**Proteome of small extracellular vesicles released by mouse B16-F1R2 melanoma cells (1 to 253 of 1523)**

B16-F1R2 is a derivative of the B16-F1 mouse melanoma line. The study compared it with the low-metastatic B16-F1 and the highly metastatic B16-F10 lines. Small extracellular vesicles were isolated from the culture medium and analysed by label-free mass spectrometry. The work concerns vesicle-borne nerve growth factor receptor (NGFR) and its role in preparing lymph nodes for melanoma metastasis.

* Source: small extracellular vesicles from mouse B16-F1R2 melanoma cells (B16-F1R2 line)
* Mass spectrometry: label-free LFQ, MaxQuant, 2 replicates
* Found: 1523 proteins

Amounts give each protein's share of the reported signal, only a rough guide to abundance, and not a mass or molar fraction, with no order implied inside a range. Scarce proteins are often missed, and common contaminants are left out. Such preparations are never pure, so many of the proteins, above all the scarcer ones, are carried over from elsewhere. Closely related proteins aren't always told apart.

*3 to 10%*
* Hspa8, Heat shock cognate 71 kDa protein — usual location: cytoplasm and melanosome
* Pdcd6ip, Programmed cell death 6-interacting protein — usual location: cytoplasm and cytosol
* Sdcbp, Syntenin-1 — usual location: cell junction and focal adhesion
* Tyrp1, 5,6-dihydroxyindole-2-carboxylic acid oxidase — usual location: melanosome membrane

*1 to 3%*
* Actg1, Actin, cytoplasmic 2 — usual location: cytoplasm and cytoskeleton
* Apoe, Apolipoprotein E — usual location: secreted and extracellular space
* Atp1a1, Sodium/potassium-transporting ATPase subunit alpha-1 — usual location: cell membrane and basolateral cell membrane
* Cd63, CD63 antigen — usual location: cell membrane and lysosome
* Dct, L-dopachrome tautomerase — usual location: melanosome membrane and melanosome
* Gpnmb, Transmembrane glycoprotein NMB — usual location: cell membrane and melanosome membrane
* Igsf8, Immunoglobulin superfamily member 8 — usual location: cell membrane
* Mfge8, Lactadherin — usual location: membrane and secreted
* Mlana, Melan-A
* P10404, MLV-related proviral Env polyprotein — usual location: virion membrane and cell membrane
* Plxnb2, Plexin-B2 — usual location: cell membrane
* Slc3a2, Amino acid transporter heavy chain SLC3A2 — usual location: apical cell membrane and cell membrane
* Tmem176b, Transmembrane protein 176B — usual location: nucleus
* Uba52/Rps27a/Ubb/…, Ubiquitin-ribosomal protein eL40 fusion protein — usual location: cytoplasm and nucleus

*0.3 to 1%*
* Adgrg1, Adhesion G-protein coupled receptor G1 — usual location: cell membrane and secreted
* Bace2, Beta-secretase 2 — usual location: cell membrane and Golgi
* Ca14, Carbonic anhydrase 14 — usual location: membrane
* Cd81, CD81 antigen — usual location: cell membrane and basolateral cell membrane
* Cfl1, Cofilin-1 — usual location: nucleus and cytoplasm
* Chmp4b, Charged multivesicular body protein 4b — usual location: cytoplasm and cytosol
* Dip2b, Disco-interacting protein 2 homolog B — usual location: cell projection and dendrite
* Edil3, EGF-like repeat and discoidin I-like domain-containing protein 3 — usual location: secreted
* Eef1a1, Elongation factor 1-alpha 1 — usual location: cytoplasm and nucleus
* Eno1, Alpha-enolase — usual location: cytoplasm and cell membrane
* Epha3, Ephrin type-A receptor 3 — usual location: cell membrane and secreted
* Fat1, FAT atypical cadherin 1
* Gapdh, Glyceraldehyde-3-phosphate dehydrogenase — usual location: cytoplasm and cytosol
* Gnai2, Guanine nucleotide-binding protein G(i) subunit alpha-2 — usual location: cytoplasm and cytoskeleton
* Gnb2, Guanine nucleotide-binding protein G(I)/G(S)/G(T) subunit beta-2 — usual location: cytoplasm and perinuclear region
* Hspg2, Basement membrane-specific heparan sulfate proteoglycan core protein — usual location: secreted and extracellular space
* Ifitm3, Interferon-induced transmembrane protein 3 — usual location: cell membrane and late endosome membrane
* Itgb1, Integrin beta-1 — usual location: cell membrane and cell projection
* Itm2b, Integral membrane protein 2B — usual location: Golgi and cell membrane
* Itm2c, Integral membrane protein 2C — usual location: lysosome and cell membrane
* Kirrel1, Kin of IRRE-like protein 1 — usual location: cell membrane
* Lgals3bp, Galectin-3-binding protein — usual location: secreted and extracellular space
* Mcam, Cell surface glycoprotein MUC18 — usual location: membrane
* Mmp14, Matrix metalloproteinase-14 — usual location: cell membrane and melanosome
* Mpzl1, Myelin protein zero-like protein 1 — usual location: membrane
* Ndfip1, NEDD4 family-interacting protein 1 — usual location: endosome membrane and Golgi
* Nrp2, Neuropilin-2 — usual location: membrane
* Pkm, Pyruvate kinase PKM — usual location: cytoplasm and nucleus
* Plxnd1, Plexin-D1 — usual location: cell membrane and cell projection
* Pmel, Melanocyte protein PMEL — usual location: endoplasmic reticulum and Golgi
* Ppia, Peptidyl-prolyl cis-trans isomerase A — usual location: cytoplasm and secreted
* Ptprs, Receptor-type tyrosine-protein phosphatase S — usual location: cell membrane and cell projection
* Rab7a, Ras-related protein Rab-7a — usual location: cytoplasmic vesicle and phagosome membrane
* Slc12a7, Solute carrier family 12 member 7 — usual location: cell membrane
* Slc38a2, Sodium-coupled neutral amino acid symporter 2 — usual location: cell membrane
* Slc7a1, High affinity cationic amino acid transporter 1 — usual location: cell membrane
* Sqstm1, Sequestosome-1 — usual location: cytoplasmic vesicle and autophagosome
* Syt4, Synaptotagmin-4 — usual location: cytoplasmic vesicle and secretory vesicle
* Tfrc, Transferrin receptor protein 1 — usual location: cell membrane and melanosome
* Tln1, Talin-1 — usual location: cell projection and ruffle membrane
* Tmem59, Transmembrane protein 59 — usual location: late endosome membrane and lysosome
* Tuba1b, Tubulin alpha-1B chain — usual location: cytoplasm and cytoskeleton
* Tubb4b, Tubulin beta-4B chain — usual location: cytoplasm and cytoskeleton

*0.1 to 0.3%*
* Actc1/Acta1, Actin, alpha cardiac muscle 1 — usual location: cytoplasm and cytoskeleton
* Adam10, Disintegrin and metalloproteinase domain-containing protein 10 — usual location: cell membrane and Golgi
* Ahcy, Adenosylhomocysteinase — usual location: cytoplasm and melanosome
* Aldoa, Fructose-bisphosphate aldolase A — usual location: cytoplasm and myofibril
* Arf1/Arf3, ADP-ribosylation factor 1 — usual location: Golgi and synapse
* Atp1b3, Sodium/potassium-transporting ATPase subunit beta-3 — usual location: apical cell membrane and basolateral cell membrane
* Atp7a, Copper-transporting ATPase 1 — usual location: Golgi and cell membrane
* Bmpr2, Bone morphogenetic protein receptor type-2 — usual location: cell membrane
* Bsg, Basigin — usual location: cell membrane and photoreceptor inner segment
* Capn6, Calpain-6 — usual location: cytoplasm and perinuclear region
* Ccdc50, Coiled-coil domain-containing protein 50 — usual location: cytoplasm
* Cd151, CD151 antigen — usual location: cell membrane
* Cd44, CD44 antigen — usual location: cell membrane and cell projection
* Cep55, Centrosomal protein of 55 kDa — usual location: cytoplasm and cytoskeleton
* Cltc, Clathrin heavy chain 1 — usual location: cytoplasmic vesicle membrane and membrane
* Daam1, Disheveled-associated activator of morphogenesis 1 — usual location: cytoplasm and cytoskeleton
* Dag1, Dystroglycan 1 — usual location: secreted and extracellular space
* Ddr2, Discoidin domain-containing receptor 2 — usual location: cell membrane
* Dnaja1, DnaJ homolog subfamily A member 1 — usual location: membrane and cytoplasm
* Dnaja2, DnaJ homolog subfamily A member 2 — usual location: membrane
* Ehd1, EH domain-containing protein 1 — usual location: recycling endosome membrane and early endosome membrane
* Eng, Endoglin — usual location: cell membrane
* Flna, Filamin-A — usual location: cytoplasm and cell cortex
* Fn1, Fibronectin — usual location: secreted and extracellular space
* Fth1, Ferritin heavy chain — usual location: cytoplasm and cytoplasmic vesicle
* Ftl1, Ferritin light chain 1 — usual location: cytoplasm and cytoplasmic vesicle
* Gja1, Gap junction alpha-1 protein — usual location: cell membrane and cell junction
* Gnas, Guanine nucleotide-binding protein G(s) subunit alpha isoforms short — usual location: cell membrane
* Gnb1, Guanine nucleotide-binding protein G(I)/G(S)/G(T) subunit beta-1
* H4c1, Histone H4 — usual location: nucleus and chromosome
* Hsp90aa1, Heat shock protein HSP 90-alpha — usual location: nucleus and cytoplasm
* Hsp90ab1, Heat shock protein HSP 90-beta — usual location: cytoplasm and melanosome
* Il10rb, Interleukin-10 receptor subunit beta — usual location: membrane
* Ist1, IST1 homolog — usual location: cytoplasmic vesicle and cytoplasm
* Itch, E3 ubiquitin-protein ligase Itchy — usual location: cell membrane and cytoplasm
* Itga4, Integrin alpha-4 — usual location: membrane
* Itga6, Integrin alpha-6 — usual location: cell membrane
* Jak1, Tyrosine-protein kinase JAK1 — usual location: endomembrane system
* Kif23, Kinesin-like protein KIF23 — usual location: nucleus and cytoplasm
* Lamp1, Lysosome-associated membrane glycoprotein 1 — usual location: lysosome and endosome membrane
* Laptm4a, Lysosomal-associated transmembrane protein 4A — usual location: endomembrane system and cell membrane
* Ldlr, Low-density lipoprotein receptor — usual location: cell membrane and membrane
* Lmbrd1, Lysosomal cobalamin transport escort protein LMBD1 — usual location: endoplasmic reticulum and lysosome
* Map4k4, Mitogen-activated protein kinase kinase kinase kinase 4 — usual location: cytoplasm
* Msn, Moesin — usual location: cell membrane and cytoplasm
* Myh9, Myosin-9 — usual location: cytoplasm and cytoskeleton
* Ncstn, Nicastrin — usual location: membrane and cytoplasmic vesicle membrane
* Nedd4l, E3 ubiquitin-protein ligase NEDD4-like — usual location: cytoplasm and Golgi
* Pdcd6, Programmed cell death protein 6 — usual location: endoplasmic reticulum and cytoplasmic vesicle
* Pfn1, Profilin-1 — usual location: cytoplasm and cytoskeleton
* Pgk1, Phosphoglycerate kinase 1 — usual location: cytoplasm and cytosol
* Pip4p2, Type 2 phosphatidylinositol 4,5-bisphosphate 4-phosphatase — usual location: late endosome membrane and lysosome
* Pld3, 5'-3' exonuclease PLD3 — usual location: endoplasmic reticulum and lysosome
* Plxna1, Plexin-A1 — usual location: cell membrane
* Rab14, Ras-related protein Rab-14 — usual location: recycling endosome and early endosome membrane
* Rab38, Ras-related protein Rab-38 — usual location: cell membrane and cytoplasmic vesicle
* Rab5c, Ras-related protein Rab-5C — usual location: cell membrane and early endosome membrane
* Raly, RNA-binding protein Raly — usual location: nucleus
* Rap1b, Ras-related protein Rap-1b — usual location: cell membrane and cytoplasm
* Rap2b, Ras-related protein Rap-2b — usual location: recycling endosome membrane
* Rnf149, E3 ubiquitin-protein ligase RNF149 — usual location: membrane
* Scamp1, Secretory carrier-associated membrane protein 1 — usual location: Golgi and recycling endosome membrane
* Scarb1, Scavenger receptor class B member 1 — usual location: cell membrane and membrane
* Serinc1, Serine incorporator 1 — usual location: endoplasmic reticulum
* Sh3gl1, Endophilin-A2 — usual location: cytoplasm and early endosome membrane
* Sirpa, Tyrosine-protein phosphatase non-receptor type substrate 1
* Slc16a1, Monocarboxylate transporter 1 — usual location: cell membrane and basolateral cell membrane
* Slc1a5, Neutral amino acid transporter B(0) — usual location: cell membrane and melanosome
* Slc38a1, Sodium-coupled neutral amino acid symporter 1 — usual location: cell membrane
* Slc45a2, Membrane-associated transporter protein — usual location: melanosome membrane
* Slc6a6, Sodium- and chloride-dependent taurine transporter — usual location: cell membrane
* Slc7a5, Large neutral amino acids transporter small subunit 1 — usual location: apical cell membrane and cell membrane
* Steap3, Metalloreductase STEAP3 — usual location: endosome membrane
* Tax1bp1, Tax1-binding protein 1 homolog — usual location: cytoplasm and mitochondrion
* Tsg101, Tumor susceptibility gene 101 protein — usual location: cytoplasm and early endosome membrane
* Tspan4, Tetraspanin-4 — usual location: membrane
* Ttyh2, Protein tweety homolog 2 — usual location: cell membrane
* Tuba4a, Tubulin alpha-4A chain — usual location: cytoplasm and cytoskeleton
* Tubb5, Tubulin beta-5 chain — usual location: cytoplasm and cytoskeleton
* Ubl3, Ubiquitin-like protein 3 — usual location: cell membrane
* Ugcg, Ceramide glucosyltransferase — usual location: Golgi
* Vamp7, Vesicle-associated membrane protein 7 — usual location: cytoplasmic vesicle and secretory vesicle membrane
* Vamp8, Vesicle-associated membrane protein 8 — usual location: lysosome and late endosome membrane
* Vps28, Vacuolar protein sorting-associated protein 28 homolog — usual location: cell membrane and late endosome membrane
* Vps37b, Vacuolar protein sorting-associated protein 37B — usual location: late endosome membrane
* Wdr1, WD repeat-containing protein 1 — usual location: cytoplasm and cytoskeleton
* Wwp2, NEDD4-like E3 ubiquitin-protein ligase WWP2 — usual location: nucleus
* Ywhae, 14-3-3 protein epsilon — usual location: nucleus and cytoplasm
* Ywhaz, 14-3-3 protein zeta/delta — usual location: cytoplasm and melanosome

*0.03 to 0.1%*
* Adam9, Disintegrin and metalloproteinase domain-containing protein 9 — usual location: cell membrane
* Adgrl2, Adhesion G protein-coupled receptor L2 — usual location: postsynaptic cell membrane
* Angptl2, Angiopoietin-related protein 2 — usual location: secreted
* Anxa11, Annexin A11 — usual location: cytoplasm and melanosome
* Anxa5, Annexin A5
* Aplp2, Amyloid beta precursor like protein 2 — usual location: cell membrane and nucleus
* Arrdc3, Arrestin domain-containing protein 3 — usual location: cytoplasm and cell membrane
* Atp6v0a1, V-type proton ATPase 116 kDa subunit a 1 — usual location: cytoplasmic vesicle and clathrin-coated vesicle membrane
* Atp6v0d1, V-type proton ATPase subunit d 1 — usual location: membrane and lysosome
* Bst2, Bone marrow stromal antigen 2 — usual location: Golgi and cell membrane
* Cct2, T-complex protein 1 subunit beta — usual location: cytoplasm
* Cd2ap, CD2-associated protein — usual location: cytoplasm and cytoskeleton
* Ctnnb1, Catenin beta-1 — usual location: cytoplasm and nucleus
* Ctsd, Cathepsin D — usual location: lysosome and melanosome
* Ddr1, Epithelial discoidin domain-containing receptor 1 — usual location: cell membrane
* Dip2c, Dip2c protein
* Dync1h1, Cytoplasmic dynein 1 heavy chain 1 — usual location: cytoplasm and cytoskeleton
* Eef2, Elongation factor 2 — usual location: cytoplasm and nucleus
* Eva1b, Protein eva-1 homolog B — usual location: membrane
* Flot2, Flotillin-2 — usual location: cell membrane and membrane
* Gaa, Lysosomal alpha-glucosidase — usual location: lysosome
* Gdi2, Rab GDP dissociation inhibitor beta — usual location: cytoplasm and membrane
* Gjb2, Gap junction beta-2 protein — usual location: cell membrane and cell junction
* Gjc1, Gap junction gamma-1 protein — usual location: cell membrane and cell junction
* Gnai3, Guanine nucleotide-binding protein G(i) subunit alpha-3 — usual location: cytoplasm and cell membrane
* Golga7, Golgin subfamily A member 7 — usual location: Golgi
* Gpm6a, Neuronal membrane glycoprotein M6-a — usual location: cell membrane and cell projection
* Gstp1, Glutathione S-transferase P 1 — usual location: cytoplasm and mitochondrion
* H1-3/H1-2, Histone H1.3 — usual location: nucleus and chromosome
* H2-D1, H-2 class I histocompatibility antigen, D-B alpha chain — usual location: membrane
* H2-K1, H-2 class I histocompatibility antigen, K-B alpha chain — usual location: membrane
* H2ac12/H2aj/H2ac20/…, Histone H2A type 1-H — usual location: nucleus and chromosome
* H3c2/H3-3a/H3c1/…, Histone H3.2 — usual location: nucleus and chromosome
* Hist1h2bp/H2bc12/H2bc4/…, Histone H2B type 1-P — usual location: nucleus and chromosome
* Hspa1a/Hspa1b, Heat shock 70 kDa protein 1A — usual location: cytoplasm and nucleus
* Hvcn1, Voltage-gated hydrogen channel 1 — usual location: cell membrane and apical cell membrane
* Ifitm2, Interferon-induced transmembrane protein 2 — usual location: cell membrane and lysosome
* Igf2r, Cation-independent mannose-6-phosphate receptor — usual location: Golgi and endosome membrane
* Igsf3, Immunoglobulin superfamily member 3 — usual location: membrane
* Il6st, Interleukin-6 receptor subunit beta — usual location: cell membrane
* Itga5, Integrin alpha-5 — usual location: cell membrane and cell junction
* Kct2, Keratinocyte-associated transmembrane protein 2 — usual location: membrane
* Lamp2, Lysosome-associated membrane glycoprotein 2 — usual location: lysosome and endosome membrane
* Lrp1, Prolow-density lipoprotein receptor-related protein 1 — usual location: cell membrane and membrane
* Marchf7, E3 ubiquitin-protein ligase MARCHF7 — usual location: cytoplasm
* Met, Hepatocyte growth factor receptor — usual location: membrane
* Mfap3, Microfibril-associated glycoprotein 3 — usual location: cell membrane
* Mgrn1, E3 ubiquitin-protein ligase MGRN1 — usual location: early endosome and cytoplasm
* Mvb12b, Multivesicular body subunit 12B — usual location: endosome and late endosome membrane
* Myadm, Myeloid-associated differentiation marker — usual location: membrane
* Myo7a, Unconventional myosin-VIIa — usual location: cytoplasm and cell cortex
* Naalad2, N-acetylated-alpha-linked acidic dipeptidase 2 — usual location: cell membrane
* Naglu, Alpha-N-acetylglucosaminidase
* Ndfip2, NEDD4 family-interacting protein 2 — usual location: endosome membrane and Golgi
* Notch2, Neurogenic locus notch homolog protein 2 — usual location: cell membrane and nucleus
* Npc1, NPC intracellular cholesterol transporter 1 — usual location: late endosome membrane and lysosome
* Pabpc1, Polyadenylate-binding protein 1 — usual location: cytoplasm and stress granule
* Pcdhgb6, Protocadherin gamma B6
* Pi4k2b, Phosphatidylinositol 4-kinase type 2-beta — usual location: cytoplasm and cytosol
* Pianp, PILR alpha-associated neural protein — usual location: membrane
* Pkp4, Plakophilin-4 — usual location: cell junction and desmosome
* Prdx1, Peroxiredoxin-1 — usual location: cytoplasm
* Psap, Prosaposin — usual location: secreted and lysosome
* Ptpra, Receptor-type tyrosine-protein phosphatase alpha — usual location: cell membrane and cell junction
* Ptprj, Receptor-type tyrosine-protein phosphatase eta — usual location: cell membrane and cell projection
* Rab1a, Ras-related protein Rab-1A — usual location: Golgi and endoplasmic reticulum
* Racgap1, Rac GTPase-activating protein 1 — usual location: nucleus and cytoplasm
* Ralb, Ras-related protein Ral-B — usual location: cell membrane and midbody
* Rhob, Rho-related GTP-binding protein RhoB — usual location: late endosome membrane and cell membrane
* Rhou, Rho-related GTP-binding protein RhoU — usual location: cell membrane and Golgi
* Rnf130, E3 ubiquitin-protein ligase RNF130 — usual location: membrane and cytoplasm
* Rpl4, Large ribosomal subunit protein uL4 — usual location: cytoplasm
* Rpn1, Dolichyl-diphosphooligosaccharide--protein glycosyltransferase subunit 1 — usual location: endoplasmic reticulum
* Rps8, Small ribosomal subunit protein eS8 — usual location: cytoplasm and membrane
* Sdc4, Syndecan-4 — usual location: membrane and secreted
* Sema4d, Semaphorin-4D — usual location: cell membrane
* Sgce, Epsilon-sarcoglycan — usual location: cell membrane and sarcolemma
* Sh3pxd2b, SH3 and PX domain-containing protein 2B — usual location: cytoplasm and cell projection
* Slc24a5, Sodium/potassium/calcium exchanger 5 — usual location: Golgi and melanosome
* Slc2a1, Solute carrier family 2, facilitated glucose transporter member 1 — usual location: cell membrane and photoreceptor inner segment
* Slc4a2, Anion exchange protein 2 — usual location: apical cell membrane and basolateral cell membrane
* Slc4a7, Sodium bicarbonate cotransporter 3 — usual location: basolateral cell membrane and apical cell membrane
* Sort1, Sortilin — usual location: Golgi and endosome membrane
* Sppl2b, Signal peptide peptidase-like 2B — usual location: cell membrane and Golgi
* Stub1, E3 ubiquitin-protein ligase CHIP — usual location: cytoplasm and nucleus
* Stx12, Syntaxin-12 — usual location: endosome membrane and Golgi
* Stx7, Syntaxin-7 — usual location: early endosome membrane
* Thbs1, Thrombospondin-1 — usual location: secreted and cell surface
* Tm9sf2, Transmembrane 9 superfamily member 2 — usual location: endosome membrane and Golgi
* Tmem106b, Transmembrane protein 106B — usual location: late endosome membrane and lysosome
* Tmem176a, Transmembrane protein 176A — usual location: membrane
* Tollip, Toll-interacting protein — usual location: cytoplasm and endosome
* Tom1, Target of Myb1 membrane trafficking protein — usual location: cytoplasm and endosome membrane
* Tpi1, Triosephosphate isomerase — usual location: cytoplasm
* Tspan10, Tetraspanin-10 — usual location: cell membrane
* Tspan14, Tetraspanin-14 — usual location: cell membrane
* Tspan6, Tetraspanin-6 — usual location: membrane
* Tyr, Tyrosinase — usual location: melanosome membrane and melanosome
* Unc5c, Netrin receptor UNC5C — usual location: cell membrane and cell surface
* Vamp3, Vesicle-associated membrane protein 3 — usual location: early endosome membrane and recycling endosome membrane
* Vps4b, Vacuolar protein sorting-associated protein 4B — usual location: late endosome membrane
* Ywhab, 14-3-3 protein beta/alpha — usual location: cytoplasm and melanosome
* Zdhhc20, Palmitoyltransferase ZDHHC20 — usual location: Golgi and cell membrane

Tyrp1 heads the list. Exosome markers such as ALIX, syntenin-1, lactadherin (Mfge8), CD63 and CD81 rank high, together with melanocyte proteins like Melan-A, Dct and PMEL. Surface proteins linked to melanoma spread, such as MCAM (MUC18), also appear, as does an envelope protein from the endogenous murine leukemia viruses of B16 cells.